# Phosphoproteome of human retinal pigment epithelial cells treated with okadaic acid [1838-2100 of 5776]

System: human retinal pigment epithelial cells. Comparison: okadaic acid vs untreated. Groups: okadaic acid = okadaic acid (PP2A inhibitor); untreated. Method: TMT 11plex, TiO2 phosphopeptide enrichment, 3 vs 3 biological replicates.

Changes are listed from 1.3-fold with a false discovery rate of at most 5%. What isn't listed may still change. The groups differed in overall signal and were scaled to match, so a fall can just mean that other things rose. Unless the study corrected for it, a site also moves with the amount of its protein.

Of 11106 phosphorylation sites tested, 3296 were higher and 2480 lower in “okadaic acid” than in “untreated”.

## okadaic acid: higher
symbol,site,protein_id,description,fold
CEP170,S1270,Q5SW79,Centrosomal protein of 170 kDa,2.8-fold
GTF2E2,S28,P29084,Transcription initiation factor IIE subunit beta,2.8-fold
ATXN2,S616,Q99700,Ataxin-2,2.8-fold
KDM3B,S278,Q7LBC6,Lysine-specific demethylase 3B,2.8-fold
TAGLN,T191,Q01995,Transgelin,2.8-fold
STRN,S229,O43815,Striatin,2.8-fold
NOLC1,S686,Q14978,Nucleolar and coiled-body phosphoprotein 1,2.8-fold
USP5,S787,P45974,Ubiquitin carboxyl-terminal hydrolase 5,2.8-fold
VAPA,S164,Q9P0L0,Vesicle-associated membrane protein-associated protein A,2.8-fold
PALM2AKAP2,S933,Q9Y2D5,PALM2-AKAP2 fusion protein,2.8-fold
PHRF1,T917,Q9P1Y6,PHD and RING finger domain-containing protein 1,2.8-fold
KRT8,S39,P05787,"Keratin, type II cytoskeletal 8",2.8-fold
RPAP3,S507,Q9H6T3,RNA polymerase II-associated protein 3,2.8-fold
CCT5,S3,P48643,T-complex protein 1 subunit epsilon,2.8-fold
ATXN2L,S339,Q8WWM7,Ataxin-2-like protein,2.7-fold
GORASP2,S409,Q9H8Y8,Golgi reassembly-stacking protein 2,2.7-fold
RBMX/RBMXL1,S175,P38159,"RNA-binding motif protein, X chromosome",2.7-fold
PARP4,T333,Q9UKK3,Protein mono-ADP-ribosyltransferase PARP4,2.7-fold
U2SURP,S767,O15042,U2 snRNP-associated SURP motif-containing protein,2.7-fold
SYNRG,S935,Q9UMZ2,Synergin gamma,2.7-fold
SYNM,S981,O15061,Synemin,2.7-fold
CCDC124,T103,Q96CT7,Coiled-coil domain-containing protein 124,2.7-fold
CENPF,S834,P49454,Centromere protein F,2.7-fold
TBC1D5,S732,Q92609,TBC1 domain family member 5,2.7-fold
TANC1,S66,Q9C0D5,Protein TANC1,2.7-fold
ZC3H14,S135,Q6PJT7,Zinc finger CCCH domain-containing protein 14,2.7-fold
TAF7,S159,Q15545,Transcription initiation factor TFIID subunit 7,2.7-fold
NBN,S347,O60934,Nibrin,2.7-fold
TMEM237,S106,Q96Q45,Transmembrane protein 237,2.7-fold
ZC3H14,S268,Q6PJT7,Zinc finger CCCH domain-containing protein 14,2.7-fold
CEP170,T760,Q5SW79,Centrosomal protein of 170 kDa,2.7-fold
BCLAF1,T355,Q9NYF8,Bcl-2-associated transcription factor 1,2.7-fold
BIRC6,S3591,Q9NR09,Dual E2 ubiquitin-conjugating enzyme/E3 ubiquitin-protein ligase BIRC6,2.7-fold
ABLIM1,S422,O14639,Actin-binding LIM protein 1,2.7-fold
CBX5,S110,P45973,Chromobox protein homolog 5,2.7-fold
ERCC6L,S810,Q2NKX8,DNA excision repair protein ERCC-6-like,2.7-fold
AHNAK,S3412,Q09666,Neuroblast differentiation-associated protein AHNAK,2.7-fold
PCBP1,S246,Q15365,Poly(rC)-binding protein 1,2.7-fold
DDX3X,S90,O00571,ATP-dependent RNA helicase DDX3X,2.7-fold
VIM,S7,P08670,Vimentin,2.7-fold
EIF3J,S127,O75822,Eukaryotic translation initiation factor 3 subunit J,2.7-fold
NUMA1,S1225,Q14980,Nuclear mitotic apparatus protein 1,2.7-fold
ATXN2L,S563,Q8WWM7,Ataxin-2-like protein,2.7-fold
AKAP12,S290,Q02952,A-kinase anchor protein 12,2.7-fold
ELP5,S252,Q8TE02,Elongator complex protein 5,2.7-fold
PAWR,S108,Q96IZ0,PRKC apoptosis WT1 regulator protein,2.7-fold
ATG16L1,S278,Q676U5,Autophagy-related protein 16-1,2.7-fold
AHNAK,S379,Q09666,Neuroblast differentiation-associated protein AHNAK,2.7-fold
VPS13C,S3484,Q709C8,Intermembrane lipid transfer protein VPS13C,2.7-fold
ZC3HAV1,S302,Q7Z2W4,Zinc finger CCCH-type antiviral protein 1,2.7-fold
AHNAK2,S1125,Q8IVF2,Protein AHNAK2,2.7-fold
WAC,T293,Q9BTA9,WW domain-containing adapter protein with coiled-coil,2.7-fold
KIF20B,S1715,Q96Q89,Kinesin-like protein KIF20B,2.7-fold
NEMF,S798,O60524,Ribosome quality control complex subunit NEMF,2.7-fold
SOS1,S1137,Q07889,Son of sevenless homolog 1,2.7-fold
USP10,S370,Q14694,Ubiquitin carboxyl-terminal hydrolase 10,2.7-fold
TP53BP1,T543,Q12888,TP53-binding protein 1,2.7-fold
WASHC2A/WASHC2C,S653,Q641Q2,WASH complex subunit 2A,2.7-fold
CRYBG3,S135,Q68DQ2,Very large A-kinase anchor protein,2.7-fold
DBNL,S275,Q9UJU6,Drebrin-like protein,2.7-fold
PCNT,S556,O95613,Pericentrin,2.7-fold
ITPRID2,S316,P28290,Protein ITPRID2,2.7-fold
FLNC,S2146,Q14315,Filamin-C,2.7-fold
PRRC2C,S289,Q9Y520,Protein PRRC2C,2.7-fold
NEK1,S810,Q96PY6,Serine/threonine-protein kinase Nek1,2.7-fold
HNRNPA2B1,S236,P22626,Heterogeneous nuclear ribonucleoproteins A2/B1,2.7-fold
SMARCA4,S1417,P51532,SWI/SNF-related matrix-associated actin-dependent regulator of chromatin subfamily A member 4,2.7-fold
RECQL,S602,P46063,ATP-dependent DNA helicase Q1,2.7-fold
CEP170,T174,Q5SW79,Centrosomal protein of 170 kDa,2.7-fold
NCOA6,S2043,Q14686,Nuclear receptor coactivator 6,2.7-fold
DDX3X,S83,O00571,ATP-dependent RNA helicase DDX3X,2.7-fold
SLC2A1,S465,P11166,"Solute carrier family 2, facilitated glucose transporter member 1",2.7-fold
OPTN,S191,Q96CV9,Optineurin,2.7-fold
PCNP,S84,Q8WW12,PEST proteolytic signal-containing nuclear protein,2.7-fold
SUGP1,S411,Q8IWZ8,SURP and G-patch domain-containing protein 1,2.7-fold
KIFAP3,S60,Q92845,Kinesin-associated protein 3,2.7-fold
RETREG3,S28,Q86VR2,Reticulophagy regulator 3,2.6-fold
SF3B1,T326,O75533,Splicing factor 3B subunit 1,2.6-fold
RRBP1,T684,Q9P2E9,Ribosome-binding protein 1,2.6-fold
CCT2,S60,P78371,T-complex protein 1 subunit beta,2.6-fold
RTN4,S107,Q9NQC3,Reticulon-4,2.6-fold
CDK16/CDK17,S119,Q00536,Cyclin-dependent kinase 16,2.6-fold
SF3B1,T328,O75533,Splicing factor 3B subunit 1,2.6-fold
FLNB,S1505,O75369,Filamin-B,2.6-fold
CENPF,S242,P49454,Centromere protein F,2.6-fold
RHEB,S130,Q15382,GTP-binding protein Rheb,2.6-fold
RPS6KA1,T384,Q15418,Ribosomal protein S6 kinase alpha-1,2.6-fold
TACC1,T257,O75410,Transforming acidic coiled-coil-containing protein 1,2.6-fold
RO60,S19,P10155,RNA-binding protein RO60,2.6-fold
CHD4,S1308,Q14839,Chromodomain-helicase-DNA-binding protein 4,2.6-fold
TNS3,S811,Q68CZ2,Tensin-3,2.6-fold
UTP14A,S437,Q9BVJ6,U3 small nucleolar RNA-associated protein 14 homolog A,2.6-fold
WDR43,S431,Q15061,WD repeat-containing protein 43,2.6-fold
ENAH,S477,Q8N8S7,Protein enabled homolog,2.6-fold
EIF4B,S312,P23588,Eukaryotic translation initiation factor 4B,2.6-fold
MMACHC,S279,Q9Y4U1,Cyanocobalamin reductase / alkylcobalamin dealkylase,2.6-fold
RPRD2,S614,Q5VT52,Regulation of nuclear pre-mRNA domain-containing protein 2,2.6-fold
AHNAK,S4520,Q09666,Neuroblast differentiation-associated protein AHNAK,2.6-fold
SPAG9,T226,O60271,C-Jun-amino-terminal kinase-interacting protein 4,2.6-fold
PRKD2,S374,Q9BZL6,Serine/threonine-protein kinase D2,2.6-fold
MAP1B,S2016,P46821,Microtubule-associated protein 1B,2.6-fold
RBM14,S521,Q96PK6,RNA-binding protein 14,2.6-fold
EIF6,S175,P56537,Eukaryotic translation initiation factor 6,2.6-fold
GTF2E1,S268,P29083,General transcription factor IIE subunit 1,2.6-fold
GTF2I,T558,P78347,General transcription factor II-I,2.6-fold
ZNF438,S377,Q7Z4V0,Zinc finger protein 438,2.6-fold
ARFGEF2,S1511,Q9Y6D5,Brefeldin A-inhibited guanine nucleotide-exchange protein 2,2.6-fold
WNK1,S170,Q9H4A3,Serine/threonine-protein kinase WNK1,2.6-fold
ZFP36L1,S92,Q07352,mRNA decay activator protein ZFP36L1,2.6-fold
KRT8,S410,P05787,"Keratin, type II cytoskeletal 8",2.6-fold
FRYL,S1945,O94915,Protein furry homolog-like,2.6-fold
AHNAK,S2150,Q09666,Neuroblast differentiation-associated protein AHNAK,2.6-fold
CLASP1,T591,Q7Z460,CLIP-associating protein 1,2.6-fold
ASXL1,S430,Q8IXJ9,Polycomb group protein ASXL1,2.6-fold
HNRNPM,S528,P52272,Heterogeneous nuclear ribonucleoprotein M,2.6-fold
EGLN1,S125,Q9GZT9,Egl nine homolog 1,2.6-fold
AUP1,T367,Q9Y679,Lipid droplet-regulating VLDL assembly factor AUP1,2.6-fold
JUN,T62,P05412,Transcription factor Jun,2.6-fold
PPP2R5D,S88,Q14738,Serine/threonine-protein phosphatase 2A 56 kDa regulatory subunit delta isoform,2.6-fold
PALM2AKAP2,S979,Q9Y2D5,PALM2-AKAP2 fusion protein,2.6-fold
FSD1,S313,Q9BTV5,Fibronectin type III and SPRY domain-containing protein 1,2.6-fold
SYNGR2,S3,O43760,Synaptogyrin-2,2.6-fold
CALD1,T726,Q05682,Caldesmon,2.6-fold
SF3A1,S451,Q15459,Splicing factor 3A subunit 1,2.6-fold
GPATCH11,S141,Q8N954,G patch domain-containing protein 11,2.6-fold
DDX5,S519,P17844,Probable ATP-dependent RNA helicase DDX5,2.6-fold
SH3KBP1,S587,Q96B97,SH3 domain-containing kinase-binding protein 1,2.6-fold
MAP1B,S1939,P46821,Microtubule-associated protein 1B,2.6-fold
FOXO3,S253,O43524,Forkhead box protein O3,2.6-fold
MADD,S1241,Q8WXG6,MAP kinase-activating death domain protein,2.6-fold
ARGLU1,S93,Q9NWB6,Arginine and glutamate-rich protein 1,2.6-fold

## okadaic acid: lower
symbol,residue,accession,name,fold
HERC1,S1517,Q15751,Probable E3 ubiquitin-protein ligase HERC1,1.5-fold
TOP2A/TOP2B,S1162 and/or S1164,P11388,DNA topoisomerase 2-alpha,1.5-fold
REPS1,S166 and/or S170,Q96D71,RalBP1-associated Eps domain-containing protein 1,1.5-fold
RBM15B,T551,Q8NDT2,Putative RNA-binding protein 15B,1.5-fold
TGOLN2,S71,O43493,Trans-Golgi network integral membrane protein 2,1.5-fold
HSP90AA1,S263,P07900,Heat shock protein HSP 90-alpha,1.5-fold
FLCN,S73,Q8NFG4,Folliculin,1.5-fold
SNX29,T641,Q8TEQ0,Sorting nexin-29,1.5-fold
MTMR3,S647,Q13615,"Phosphatidylinositol-3,5-bisphosphate 3-phosphatase MTMR3",1.5-fold
SCARF2,S651 and/or S653,Q96GP6,Scavenger receptor class F member 2,1.5-fold
SUMO1,S2,P63165,Small ubiquitin-related modifier 1,1.5-fold
DMXL1,S1970,Q9Y485,DmX-like protein 1,1.5-fold
RSRC2,S32,Q7L4I2,Arginine/serine-rich coiled-coil protein 2,1.5-fold
ACBD5,S196 and/or S200,Q5T8D3,Acyl-CoA-binding domain-containing protein 5,1.5-fold
SPTBN1,S2164,Q01082,"Spectrin beta chain, non-erythrocytic 1",1.5-fold
XRN2,S499,Q9H0D6,5'-3' exoribonuclease 2,1.5-fold
HIRIP3,S330 and/or S332 and/or S333,Q9BW71,HIRA-interacting protein 3,1.5-fold
GPAM,S695,Q9HCL2,"Glycerol-3-phosphate acyltransferase 1, mitochondrial",1.5-fold
VDAC1,S57,P21796,Non-selective voltage-gated ion channel VDAC1,1.5-fold
RANBP2,T779,P49792,E3 SUMO-protein ligase RanBP2,1.5-fold
UBN1,S493,Q9NPG3,Ubinuclein-1,1.5-fold
GOLM1,S360,Q8NBJ4,Golgi membrane protein 1,1.5-fold
PSIP1,S273,O75475,PC4 and SFRS1-interacting protein,1.5-fold
RPTOR,S863,Q8N122,Regulatory-associated protein of mTOR,1.5-fold
NUP214,S940,P35658,Nuclear pore complex protein Nup214,1.5-fold
MAP1B,S614,P46821,Microtubule-associated protein 1B,1.5-fold
ZNF629,S28,Q9UEG4,Zinc finger protein 629,1.5-fold
AKT1S1,S202,Q96B36,Proline-rich AKT1 substrate 1,1.5-fold
USP47,S1013 and/or T1015,Q96K76,Ubiquitin carboxyl-terminal hydrolase 47,1.5-fold
HERC1,S1521,Q15751,Probable E3 ubiquitin-protein ligase HERC1,1.5-fold
ZZEF1,S981,O43149,Zinc finger ZZ-type and EF-hand domain-containing protein 1,1.5-fold
HTATSF1,S642,O43719,17S U2 SnRNP complex component HTATSF1,1.5-fold
PSIP1,S275,O75475,PC4 and SFRS1-interacting protein,1.5-fold
SCAF11,S816,Q99590,Protein SCAF11,1.5-fold
RPLP1,S104,P05386,Large ribosomal subunit protein P1,1.5-fold
SRRM1,S901,Q8IYB3,Serine/arginine repetitive matrix protein 1,1.5-fold
YTHDC1,S146,Q96MU7,YTH domain-containing protein 1,1.5-fold
RPS6,T241,P62753,Small ribosomal subunit protein eS6,1.5-fold
SPEN,S2124 and/or S2126,Q96T58,Msx2-interacting protein,1.5-fold
RPLP2,S105,P05387,Large ribosomal subunit protein P2,1.5-fold
PRPF38B,S493,Q5VTL8,Pre-mRNA-splicing factor 38B,1.5-fold
CCDC86,S58,Q9H6F5,Coiled-coil domain-containing protein 86,1.5-fold
DHX16,S106,O60231,Pre-mRNA-splicing factor ATP-dependent RNA helicase DHX16,1.5-fold
PCNX1,S571,Q96RV3,Pecanex-like protein 1,1.5-fold
YTHDC1,S119,Q96MU7,YTH domain-containing protein 1,1.5-fold
SUN2,S110,Q9UH99,SUN domain-containing protein 2,1.5-fold
TLE3,S286,Q04726,Transducin-like enhancer protein 3,1.5-fold
DDR2,S461,Q16832,Discoidin domain-containing receptor 2,1.5-fold
KDM5A,T203,P29375,Lysine-specific demethylase 5A,1.5-fold
RANBP3,S108,Q9H6Z4,Ran-binding protein 3,1.5-fold
YBX1,S314,P67809,Y-box-binding protein 1,1.5-fold
ZRANB2,S188,O95218,Zinc finger Ran-binding domain-containing protein 2,1.5-fold
HDGF,S165,P51858,Hepatoma-derived growth factor,1.5-fold
MAGED2,S191,Q9UNF1,Melanoma-associated antigen D2,1.5-fold
PPIG,S290,Q13427,Peptidyl-prolyl cis-trans isomerase G,1.5-fold
RIN1,T336,Q13671,Ras and Rab interactor 1,1.5-fold
ACTR8,S132,Q9H981,Actin-related protein 8,1.5-fold
SRSF4,S330 and/or S332,Q08170,Serine/arginine-rich splicing factor 4,1.5-fold
SPTBN1,S2102,Q01082,"Spectrin beta chain, non-erythrocytic 1",1.5-fold
LRRFIP1,S16,Q32MZ4,Leucine-rich repeat flightless-interacting protein 1,1.5-fold
PTDSS1,S442,P48651,Phosphatidylserine synthase 1,1.5-fold
PCYT1A,S323,P49585,Choline-phosphate cytidylyltransferase A,1.5-fold
HMGA2,S44,P52926,High mobility group protein HMGI-C,1.5-fold
YAP1,S164,P46937,Transcriptional coactivator YAP1,1.5-fold
PRP4K,S239 and/or S241,Q13523,Serine/threonine-protein kinase PRP4 homolog,1.5-fold
ADD2,S617,P35612,Beta-adducin,1.5-fold
USP24,S1943,Q9UPU5,Ubiquitin carboxyl-terminal hydrolase 24,1.5-fold
LEMD2,S134,Q8NC56,LEM domain-containing protein 2,1.5-fold
FUNDC2,S151,Q9BWH2,FUN14 domain-containing protein 2,1.5-fold
PCYT1A,S362,P49585,Choline-phosphate cytidylyltransferase A,1.5-fold
MCM2,T39,P49736,DNA replication licensing factor MCM2,1.5-fold
ANLN,T320,Q9NQW6,Anillin,1.5-fold
UBE4B,S105,O95155,Ubiquitin conjugation factor E4 B,1.5-fold
C9orf78,S24,Q9NZ63,Splicing factor C9orf78,1.5-fold
WDR44,S262,Q5JSH3,WD repeat-containing protein 44,1.5-fold
ELL,S319,P55199,RNA polymerase II elongation factor ELL,1.5-fold
CIZ1,S838,Q9ULV3,Cip1-interacting zinc finger protein,1.5-fold
SRRM2,S1621,Q9UQ35,Serine/arginine repetitive matrix protein 2,1.5-fold
AHNAK,S5780,Q09666,Neuroblast differentiation-associated protein AHNAK,1.5-fold
GBF1,S1785,Q92538,Golgi-specific brefeldin A-resistance guanine nucleotide exchange factor 1,1.5-fold
PRR12,S1381 and/or S1382,Q9ULL5,Proline-rich protein 12,1.5-fold
SRRM2,S1893,Q9UQ35,Serine/arginine repetitive matrix protein 2,1.5-fold
RRBP1,T275,Q9P2E9,Ribosome-binding protein 1,1.5-fold
DEK,S32,P35659,Protein DEK,1.5-fold
BUD13,S358,Q9BRD0,BUD13 homolog,1.5-fold
SRSF1,S238,Q07955,Serine/arginine-rich splicing factor 1,1.5-fold
PRR14,S29,Q9BWN1,Proline-rich protein 14,1.5-fold
DDX46,S104,Q7L014,Probable ATP-dependent RNA helicase DDX46,1.5-fold
WWC2,S1022,Q6AWC2,Protein WWC2,1.5-fold
PRPF38A,S209,Q8NAV1,Pre-mRNA-splicing factor 38A,1.5-fold
DST,S7559,Q03001,Dystonin,1.5-fold
AHCTF1,S1222,Q8WYP5,Protein ELYS,1.5-fold
DUS3L,S236,Q96G46,tRNA-dihydrouridine(47) synthase [NAD(P)(+)]-like,1.5-fold
GON4L,S1384,Q3T8J9,GON-4-like protein,1.5-fold
OSBP,S198,P22059,Oxysterol-binding protein 1,1.5-fold
HNRNPUL2,S193,Q1KMD3,Heterogeneous nuclear ribonucleoprotein U-like protein 2,1.5-fold
MYBBP1A,S1163,Q9BQG0,Myb-binding protein 1A,1.5-fold
STX4,S36,Q12846,Syntaxin-4,1.5-fold
CDK18,S134,Q07002,Cyclin-dependent kinase 18,1.5-fold
ZC3H13,S318 and/or S325,Q5T200,Zinc finger CCCH domain-containing protein 13,1.5-fold
ZC3H13,Y851,Q5T200,Zinc finger CCCH domain-containing protein 13,1.5-fold
ZMYM4,S1542 and/or S1547,Q5VZL5,Zinc finger MYM-type protein 4,1.5-fold
PBRM1,S648,Q86U86,Protein polybromo-1,1.5-fold
TFG,S150,Q92734,Protein TFG,1.5-fold
TJP2,S1159,Q9UDY2,Tight junction protein 2,1.5-fold
TERF1,S435,P54274,Telomeric repeat-binding factor 1,1.5-fold
POLD3,S307,Q15054,DNA polymerase delta subunit 3,1.5-fold
SRRM2,S323,Q9UQ35,Serine/arginine repetitive matrix protein 2,1.5-fold
VPS4A,S97,Q9UN37,Vacuolar protein sorting-associated protein 4A,1.5-fold
SMCO2,T4 and/or T6,A6NFE2,Single-pass membrane and coiled-coil domain-containing protein 2,1.5-fold
CCND1,T286,P24385,G1/S-specific cyclin-D1,1.5-fold
NUCKS1,S75,Q9H1E3,Nuclear ubiquitous casein and cyclin-dependent kinase substrate 1,1.5-fold
ZNF318,S173,Q5VUA4,Zinc finger protein 318,1.5-fold
RB1,S807,P06400,Retinoblastoma-associated protein,1.5-fold
BUD13,S175,Q9BRD0,BUD13 homolog,1.5-fold
PWP1,T55,Q13610,Periodic tryptophan protein 1 homolog,1.5-fold
PLEKHA6,S777,Q9Y2H5,Pleckstrin homology domain-containing family A member 6,1.5-fold
CHAMP1,S476,Q96JM3,Chromosome alignment-maintaining phosphoprotein 1,1.5-fold
KDM5C,S301,P41229,Lysine-specific demethylase 5C,1.5-fold
BAZ1B,S158,Q9UIG0,Tyrosine-protein kinase BAZ1B,1.5-fold
TBC1D4,S666,O60343,TBC1 domain family member 4,1.5-fold
YTHDC1,S308,Q96MU7,YTH domain-containing protein 1,1.5-fold
MLLT1,S267,Q03111,Protein ENL,1.5-fold
ATN1,S645,P54259,Atrophin-1,1.5-fold
GOLM1,Y351,Q8NBJ4,Golgi membrane protein 1,1.5-fold
USP16,S415,Q9Y5T5,Ubiquitin carboxyl-terminal hydrolase 16,1.5-fold
TNIK,S769,Q9UKE5,TRAF2 and NCK-interacting protein kinase,1.5-fold
EEF1A1P5/EEF1A1/EEF1A2,S454,Q5VTE0,Putative elongation factor 1-alpha-like 3,1.5-fold
TNKS1BP1,S429,Q9C0C2,182 kDa tankyrase-1-binding protein,1.5-fold
ZNF677,Y183,Q86XU0,Zinc finger protein 677,1.5-fold
SIRT6,S303,Q8N6T7,NAD-dependent protein deacylase sirtuin-6,1.5-fold
RB1,T356,P06400,Retinoblastoma-associated protein,1.5-fold